Title: I79_018355 Fructose-bisphosphate aldolase, Cricetulus griseus

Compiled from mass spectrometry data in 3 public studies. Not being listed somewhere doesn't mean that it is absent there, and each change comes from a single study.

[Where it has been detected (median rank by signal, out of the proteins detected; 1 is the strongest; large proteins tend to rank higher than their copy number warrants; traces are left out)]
V79 cells | rank 9 of 2200 (1 study)
CHO cells | rank 160 of 1100 (1 study)

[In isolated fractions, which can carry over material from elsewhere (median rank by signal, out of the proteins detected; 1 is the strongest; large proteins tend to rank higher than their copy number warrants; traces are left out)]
CHO cells, subcellular fractions pooled | rank 13 of 4600 (1 study)